**PS 39:1**

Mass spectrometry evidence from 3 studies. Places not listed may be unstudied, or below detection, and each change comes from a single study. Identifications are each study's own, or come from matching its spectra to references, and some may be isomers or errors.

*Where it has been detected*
skeletal muscle (Danio rerio)	1 study
pancreatic cyst fluid (Homo sapiens)	1 study
retina (Mus musculus)	1 study
sciatic nerve (Mus musculus)	1 study
blood plasma (Mus musculus)	1 study